## PA 38:4

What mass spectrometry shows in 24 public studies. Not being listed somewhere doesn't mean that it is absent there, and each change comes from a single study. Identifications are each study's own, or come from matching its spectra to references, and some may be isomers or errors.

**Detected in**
- liver (Mus musculus): 4 studies
- sciatic nerve (Mus musculus): 3 studies
- kidney (Mus musculus): 2 studies
- cultured cells (Trypanosoma brucei brucei): 2 studies
- blood plasma (Homo sapiens): 1 study
- Huh-7 Lok cells (Homo sapiens): 1 study
- liver (Homo sapiens): 1 study
- prostate (Homo sapiens): 1 study
- adipose stem cells (Homo sapiens): 1 study
- blood plasma (Mus musculus): 1 study
- retina (Mus musculus): 1 study
- dorsal root ganglion (Mus musculus): 1 study
- epididymal adipose tissue (Mus musculus): 1 study
- cerebral cortex (Mus musculus): 1 study
- skeletal muscle (Mus musculus): 1 study
- RAW264.7 cells (Mus musculus): 1 study
- entorhinal cortex (Mus musculus): 1 study
- primary visual cortex (Mus musculus): 1 study
- cortical neurons (Mus musculus): 1 study
- CH12 cells (Mus musculus): 1 study
- brain (Mus musculus): 1 study
- spinal cord (Mus musculus): 1 study
- Neuro2A cells (Mus musculus): 1 study
- distal colon (Rattus norvegicus): 1 study
- colon (Rattus norvegicus): 1 study
- intestinal neoplasm (Rattus norvegicus): 1 study

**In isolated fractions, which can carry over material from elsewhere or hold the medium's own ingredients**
- RAW264.7 cells, dense microsomes (Mus musculus): 1 study
- RAW264.7 cells, mitochondria (Mus musculus): 1 study
- RAW264.7 cells, nucleus (Mus musculus): 1 study
- RAW264.7 cells, plasma membrane (Mus musculus): 1 study

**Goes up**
- in vitro LPS-activated splenic B cells from mice | dominant-negative Twinkle (K320E) vs Cre control | 1.9× (n=7)

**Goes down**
- distal colon of rats | fish oil vs no fish oil, without tumor | 2.6× (n=3)
- distal colon of rats | fish oil vs no fish oil, with tumor | 2× (n=3)
- spinal cord of Plp1-iCKO-Myrf mice | Cre-positive (Myrf loss) vs Cre-negative, 12 weeks after tamoxifen | 2.9× (n=5)
- spinal cord of Plp1-iCKO-Myrf mice | Cre-positive (Myrf loss) vs Cre-negative, 18 weeks after tamoxifen | 2.1× (n=8)
- spinal cord of Plp1-iCKO-Myrf mice | Cre-positive (Myrf loss) vs Cre-negative, 24 weeks after tamoxifen | 2× (n=3)